Title: rps-28 (Small ribosomal subunit protein eS28), Caenorhabditis elegans

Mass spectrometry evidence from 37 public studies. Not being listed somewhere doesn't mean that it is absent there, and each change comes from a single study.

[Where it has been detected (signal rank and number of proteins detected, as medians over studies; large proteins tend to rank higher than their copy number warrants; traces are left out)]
  whole worm: no. 29 of 1400 (1 study)
  adult worm: no. 60 of 2100 (1 study)
  L4 larva: no. 90 of 3800 (2 studies, 5 to 170)
  whole body: no. 160 of 4900 (10 studies, middle half 50 to 300)
  gonad: no. 130 of 2500 (1 study)
  whole organism: no. 180 of 4100 (6 studies, 37 to 250)
  intestine: no. 180 of 2100 (1 study)
  gravid adult: no. 230 of 3400 (1 study)
  larva: no. 240 of 3300 (1 study)
  embryo: no. 200 of 1900 (1 study)
  germline: no. 160 of 720 (1 study)
  whole animal: no. 440 of 4700 (4 studies, 160 to 830)
  dauer larva: no. 370 of 3100 (1 study)
  young adult: no. 770 of 5200 (2 studies, 340 to 1200)

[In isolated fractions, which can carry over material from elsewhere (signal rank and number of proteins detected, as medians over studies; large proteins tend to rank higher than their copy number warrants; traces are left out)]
  L4 larva, mitochondria: no. 54 of 5900 (1 study)
  whole animal, polysomes: no. 51 of 2900 (1 study)
  whole animal, insoluble fraction: no. 210 of 3900 (1 study)
  larva, soluble fraction: no. 120 of 790 (1 study)
  whole-animal lysate, soluble fraction: no. 320 of 4000 (1 study)
  whole-animal lysate, insoluble fraction: no. 780 of 2700 (1 study)

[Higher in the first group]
  L3 larvae (exiting dauer) vs dauer larvae [whole daf-2(e1370) mutant Caenorhabditis elegans larvae]: 1.8x (n=3)
  daf-2(e1370) vs wild type, both at day 15 of adulthood [whole adult C. elegans worms]: 2.8x (n=4)

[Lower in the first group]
  adult day 10 vs adult day 1 [single whole adult Caenorhabditis elegans worms]: 3.7x (n=10)
  adult day 5 vs adult day 1 [single whole adult Caenorhabditis elegans worms]: 2.6x (n=11)
  day 6 vs day 0, wild type [insoluble protein aggregates from Caenorhabditis elegans]: 1.6x (n=3)
  added Sip1 vs no added chaperone [insoluble fraction of lysate from non-synchronized hsp-17 deletion Caenorhabditis elegans heated at 37 °C]: 1.8x (n=4)
  day 15 vs day 1 of adulthood, wild type [whole adult C. elegans worms]: 3.7x (n=4)
  tif-1A RNAi vs control RNAi at adult day 12 [whole adult Caenorhabditis elegans worms fed E. coli HT115]: 2.3x (n=5)
  adult day 12 vs adult day 2, both control RNAi [whole adult Caenorhabditis elegans worms fed E. coli HT115]: 1.6x (n=5)

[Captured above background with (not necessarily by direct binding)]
  TEBP-2::GFP IP vs untagged N2 IP [anti-GFP immunoprecipitates from extracts of Caenorhabditis elegans embryos]: 2.1x (n=4, technical repeats)
  TurboID::PRG-1 pull-down vs TurboID::PIE-1 3'UTR control [TurboID proximity-labelling pull-downs from adult Caenorhabditis elegans]: 2.4x (n=3)
  TurboID::NPP-14 pull-down vs TurboID::PIE-1 3'UTR control [TurboID proximity-labelling pull-downs from adult Caenorhabditis elegans]: 2.1x (n=3)
  SUTU-7::TurboID pull-down vs rab-3 promoter TurboID control pull-down [streptavidin pull-downs from whole-worm lysates of Caenorhabditis elegans]: 7x (n=3)
  SUTU-7::TurboID pull-down vs SEC-61.B TurboID control [streptavidin pull-downs of biotinylated proteins from whole L4/young adult Caenorhabditis elegans MP3 strain]: 3x (n=3)
  SUTU-7::TurboID pull-down in maco-1 mutant vs SEC-61.B TurboID control [streptavidin pull-downs of biotinylated proteins from whole L4/young adult Caenorhabditis elegans MP3 strain]: 3.2x (n=3)